== Natural resistance-associated macrophage protein 2 (Slc11a2), Mus musculus [P49282] ==

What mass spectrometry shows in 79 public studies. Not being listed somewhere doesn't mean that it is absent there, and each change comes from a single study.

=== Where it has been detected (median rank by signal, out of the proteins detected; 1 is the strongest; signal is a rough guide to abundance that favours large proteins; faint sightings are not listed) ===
full-grown oocytes | rank 1000 of 3800 (2 studies, 760 to 1200)
mini-oocytes | rank 1800 of 6000 (1 study)
hepatoma cells | rank 2500 of 8600 (1 study)
kidney | rank 2200 of 6300 (8 studies, middle half 1700 to 3200)
testis | rank 2700 of 7800 (2 studies, 2600 to 2800)
Y1 cells | rank 1800 of 3400 (1 study)
2-cell embryo | rank 1500 of 2200 (1 study)
1-cell embryo | rank 1600 of 2500 (1 study)
lymph node fibroblastic reticular cells | rank 1700 of 2800 (1 study)
J774A.1 cells | rank 2500 of 5900 (1 study)
spleen | rank 3000 of 8300 (3 studies, 2100 to 4000)
hippocampal neurons | rank 3000 of 8000 (1 study)
intestine | rank 3100 of 7800 (2 studies, 2000 to 4300)
liver | rank 3500 of 8300 (6 studies, 2900 to 5400)
RAW264.7 cells | rank 3100 of 6200 (1 study)
T-cell blasts | rank 2600 of 4100 (1 study)
podocytes | rank 3500 of 7400 (1 study)
CD8 T cells | rank 3500 of 7100 (2 studies, 2600 to 4300)
cortical neurons | rank 3500 of 6900 (1 study)
pancreatic cancer cells | rank 3600 of 7100 (1 study)
embryonic fibroblasts | rank 3500 of 6700 (8 studies, middle half 3000 to 4000)
Hepa 1-6 cells | rank 3900 of 7800 (1 study)
MH22a cells | rank 3500 of 6300 (1 study)
embryonic stem cells | rank 3300 of 5500 (2 studies, 2000 to 4600)
cancer-associated fibroblasts | rank 3400 of 5500 (1 study)
bone marrow-derived macrophages | rank 3900 of 7200 (2 studies)
cerebral cortex | rank 3900 of 7000 (1 study)
BV-2 cells | rank 4200 of 8100 (1 study)
brain endothelial cells | rank 4000 of 7200 (1 study)
intestinal epithelial cells | rank 4000 of 7300 (1 study)
lung | rank 4400 of 8400 (3 studies, 3300 to 6200)
small intestine | rank 4000 of 6900 (1 study)
immortalized bone marrow-derived macrophages | rank 3900 of 6300 (1 study)
late 2-cell embryo | rank 3500 of 5200 (2 studies, 3400 to 3600)
stomach | rank 4400 of 8000 (2 studies, 4000 to 4700)
IMG microglial cells | rank 4400 of 7700 (2 studies, 3800 to 4900)
ML-1 cells | rank 4300 of 7000 (1 study)
fibroblasts | rank 4900 of 7900 (1 study)
brain | rank 4600 of 6700 (3 studies, 2300 to 5300)
primary neurons | rank 5800 of 9200 (1 study)
gonadal white adipocytes | rank 5300 of 7600 (1 study)
kidney glomerulus | rank 5800 of 8800 (1 study)

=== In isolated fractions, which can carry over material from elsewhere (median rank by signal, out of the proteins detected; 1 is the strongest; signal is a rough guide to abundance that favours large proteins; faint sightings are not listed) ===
testis, extracellular vesicles | rank 95 of 500 (1 study)
E0771 LM2 cells, plasma membrane | rank 830 of 3300 (1 study)

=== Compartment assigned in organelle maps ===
lysosome | E14TG2a cells

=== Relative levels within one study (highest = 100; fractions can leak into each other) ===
kidney 100, brain 86, liver 48
fractions of 4T1 cells: motile vesicles 100, 2800 g pellet 57, blebbisomes 44, small extracellular vesicles 30, down to large extracellular vesicles 29

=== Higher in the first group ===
Lactobacillus reuteri lysate vs untreated, day 8 of differentiation, in 3T3-L1 adipocytes differentiated in culture: 7x (n=4)
activated vs naive, in primary B cells from mouse lymph nodes: quantified only in Activated control (n=3)
methyl beta-cyclodextrin (24 h) vs vehicle, in membrane fraction of bone marrow cells from INR leukemic mice cultured ex vivo: 1.5x (n=3)
Compound 27 Elovl1 inhibitor (7 days) vs vehicle, in membrane fraction of bone marrow cells from INR leukemic mice co-cultured with bone marrow endothelial cells: 2.2x (n=3)
CYLD-deficient vs wild-type, day 3 of reprogramming, in mouse embryonic fibroblasts and early iPSC colonies during reprogramming with Yamanaka factors: 2.2x (n=3)
CYLD-deficient vs wild-type, day 4 of reprogramming, in mouse embryonic fibroblasts and early iPSC colonies during reprogramming with Yamanaka factors: 2x (n=3)
LPS (24 h) vs untreated, in wild type cells, in immortalized adult-derived mouse microglial (IMG) cells: 3.2x (n=3)
LPS (24 h) vs untreated, in Kdm5b knockout cells, in immortalized adult-derived mouse microglial (IMG) cells: 3.1x (n=3)
Foxn1 overexpression vs GFP control, both in normoxia, in cultured mouse keratinocytes co-cultured with dermal fibroblasts: 1.6x
450 mOsm/l medium vs 350 mOsm/l control, both at 37 °C, in quiescent primary lung fibroblasts from mice, grown to confluence in culture: 1.7x (n=2)
32 °C vs 37 °C, both in 350 mOsm/l medium, in quiescent primary lung fibroblasts from mice, grown to confluence in culture: 1.5x (n=2)
CpG vs mock, in MutuDC dendritic cell line from mouse: 6.4x (n=3)
postnatal day 5 vs day 2, in oocytes isolated from mouse ovaries: 5.1x (n=6)
postnatal day 15 vs day 10, in oocytes isolated from mouse ovaries: 1.8x (n=6)
beta-cell Vps41 knockout vs floxed control, in pancreatic islets of female mice: 2.1x (n=3)
IFN-γ and LPS (24 h) vs untreated, in mouse RAW264.7 macrophage cell line: 3x (n=3, technical repeats)
LPS vs untreated, in ROSA control knockout cells, in RAW264.7-Dox-Cas9 mouse macrophage cells with Cas9 induced by doxycycline: 4.3x (n=3)
imiquimod with vehicle gel vs vehicle gel only, in back skin of adult mice: 1.6x (n=6)

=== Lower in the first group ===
blastocyst vs full-grown oocyte, in blastocysts from C57BL/6J female x PWK/PhJ male mice, cultured in vitro from 8-cell embryos vs full-grown oocytes of C57BL/6J female mice: quantified only in Full-grown oocyte (n=2)
CD3/CD28 stimulation for 48 h vs not stimulated, Foxk1 knockout, in CD8+ T cells from wild-type mice: 2x (n=4)
wild-type C. rodentium-attached cells (6 dpi) vs uninfected, in EpCAM+ colonic epithelial cells sorted from distal colon of C57BL/6 mice: 1.4x (n=3)
CRM12 C. rodentium-attached cells (6 dpi) vs uninfected, in EpCAM+ colonic epithelial cells sorted from distal colon of C57BL/6 mice: 1.3x (n=3)
epiblast-like stem cells (72 h) vs 2iL ground state, in mouse E14Tg2a embryonic stem cells: 1.6x (n=3)
CCDC134 knockout vs control sgRen, in Hoxb8-immortalized myeloid progenitors from C57BL/6 mice differentiated into macrophages in culture: 1.5x (n=4)
unilateral ureteral obstruction vs sham operation, in kidney of adult mice: quantified only in Sham (n=5)
4F mini-oocytes (day 21) vs in vivo fully grown oocytes, in oocyte-like cells (mini-oocytes) induced in culture from mouse embryonic stem cells vs fully grown oocytes collected from ovaries of mice: 3.5x (n=3)
8F mini-oocytes (day 21) vs in vivo fully grown oocytes, in oocyte-like cells (mini-oocytes) induced in culture from mouse embryonic stem cells vs fully grown oocytes collected from ovaries of mice: 2.8x (n=3)
4 weeks vs 1 week of age, in spleen of C57BL/6J mice: 2.3x (n=10)
8 weeks vs 4 weeks of age, in spleen of C57BL/6J mice: 1.9x (n=10)

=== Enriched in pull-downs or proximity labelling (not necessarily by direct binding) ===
LysoTag lysosome IP vs mock IP, VPS35 D620N, in anti-HA pull-downs from immortalized mouse embryonic fibroblasts: 9.7x (n=6)
hydroxylamine-treated vs no-hydroxylamine control, untreated cells, in acyl-biotin exchange pull-downs from immortalized mouse bone marrow-derived macrophages: quantified only in untreated HA+ (n=3)
hydroxylamine-treated vs no-hydroxylamine control, LPS-stimulated cells, in acyl-biotin exchange pull-downs from immortalized mouse bone marrow-derived macrophages: quantified only in LPS HA+ (n=3)
LysoTag (L+) lysosome IP vs control (L-) IP, in lysosome immunoprecipitates from liver of adult mice: 82x (n=3)

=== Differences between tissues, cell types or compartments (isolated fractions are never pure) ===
MoVes vs small EVs, in extracellular vesicles from mouse 4T1 breast cancer cells: 3.7x higher (n=3)
MoVes vs large EVs, in extracellular vesicles from mouse 4T1 breast cancer cells: 2.8x higher (n=3)
liver vs brain, in Mus musculus: 1.8x lower (n=2)
TIS vs parental cell lysate, in Mus musculus T-cell blasts: 3.3x higher (n=3)